# Mus musculus Spred2, Sprouty-related, EVH1 domain-containing protein 2

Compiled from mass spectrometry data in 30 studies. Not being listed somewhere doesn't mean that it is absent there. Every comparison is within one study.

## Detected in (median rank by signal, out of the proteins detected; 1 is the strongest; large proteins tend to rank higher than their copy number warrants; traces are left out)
• hepatoma cells  rank 2200 of 8600 (1 study)
• hypothalamus  rank 3200 of 6700 (2 studies, 2300 to 4100)
• dentate gyrus  rank 2800 of 4700 (1 study)
• glomeruli  rank 4300 of 9700 (1 study)
• embryonic fibroblasts  rank 4300 of 9000 (1 study)
• glomerulus  rank 3600 of 6300 (1 study)
• MH22a cells  rank 3700 of 6300 (1 study)
• cortical neurons  rank 4300 of 8600 (1 study)
• hippocampus  rank 3400 of 5300 (3 studies, 2600 to 4600)
• brain  rank 4000 of 6600 (2 studies, 3600 to 4500)
• cerebral cortex  rank 4200 of 7200 (3 studies, 2200 to 5700)
• cerebellum  rank 4400 of 6900 (3 studies, 3500 to 4500)
• hippocampal neurons  rank 5200 of 8000 (1 study)

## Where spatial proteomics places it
• plasma membrane  E14TG2a cells

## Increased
• IL-4 and IL-33 vs untreated — cultured primary mouse mast cells — 1.9× (n=4)
• hypoxia vs normoxia, wild type — murine T cells — 3.2× (n=4)

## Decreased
• Slc6a6 (TauT) knockout vs wild type — Lin-negative leukemia stem cells sorted from spleens of leukemic mice — 1.8× (n=5)
• tetrathiomolybdate (48 h) vs untreated — mouse EO771.ML1 mammary tumour cells — 1.7×

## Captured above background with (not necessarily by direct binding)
• PSD95 turboID vs cytosolic turboID — streptavidin pull-downs of biotinylated proteins from mouse cortical neurons — 2.8× (n=2)
• TMEM192-3xHA anti-HA LysoIP vs untagged background, cells without human APOE — anti-HA lysosome immunoprecipitates from mouse Neuro-2a neuroblastoma cells — 9.7× (n=3)
• TMEM192-3xHA anti-HA LysoIP vs untagged background, cells expressing human APOE3 — anti-HA lysosome immunoprecipitates from mouse Neuro-2a neuroblastoma cells — 10× (n=3)
• TMEM192-3xHA anti-HA LysoIP vs untagged background, cells expressing human APOE4 — anti-HA lysosome immunoprecipitates from mouse Neuro-2a neuroblastoma cells — 6.9× (n=3)

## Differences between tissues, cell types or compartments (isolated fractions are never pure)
• TIS vs parental cell lysate — Mus musculus T-cell blasts — quantified only in CD4 TIS (n=3)

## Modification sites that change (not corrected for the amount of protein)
• S168 phosphorylation (Q924S7): TrkC D240A;D242A knock-in vs wild type — cortex of 4-6 week-old mice — 1.6× lower (n=4)
• Y261 phosphotyrosine (Q924S7): Fgfr2 lacking exon 18 vs full-length Fgfr2 — mouse NMuMG mammary epithelial cells stably expressing the indicated construct — 2.1× higher (n=3)